**Deferoxamine**

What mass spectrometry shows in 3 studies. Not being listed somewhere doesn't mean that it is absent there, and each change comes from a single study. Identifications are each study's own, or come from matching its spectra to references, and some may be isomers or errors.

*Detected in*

cultured cells (Streptomyces coelicolor) — 1 study
cultured cells (Streptomyces sp.) — 1 study

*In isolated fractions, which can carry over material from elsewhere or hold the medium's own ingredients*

cultured cells, culture medium (Actinobacteria bacterium) — 1 study
cultured cells, culture medium (Streptomyces sp.) — 1 study